Val-Leu

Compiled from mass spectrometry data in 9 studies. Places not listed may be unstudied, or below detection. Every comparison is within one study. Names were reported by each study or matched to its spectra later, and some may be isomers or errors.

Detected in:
- blood serum (Homo sapiens): 2 studies
- cultured cells (Beauveria bassiana): 1 study
- larva (Duponchelia fovealis with Beauveria bassiana): 1 study
- jejunum lumen (Homo sapiens): 1 study
- intestinal lumen (Homo sapiens): 1 study
- stool (Homo sapiens): 1 study
- A549 cells (Homo sapiens): 1 study
- A549 cells (Homo sapiens with Rickettsia parkeri): 1 study
- urine (Homo sapiens): 1 study
- cecal contents (Mus musculus): 1 study
- cecal contents (Mus musculus with Eggerthella lenta): 1 study
- large intestine contents (Mus musculus): 1 study
- large intestine contents (Mus musculus with Eggerthella lenta): 1 study
- small intestine contents (Mus musculus): 1 study
- small intestine contents (Mus musculus with Eggerthella lenta): 1 study

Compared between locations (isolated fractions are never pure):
- cerebellum vs cerebral cortex, both 16 weeks old [Mus musculus]: 2.4x lower (n=16)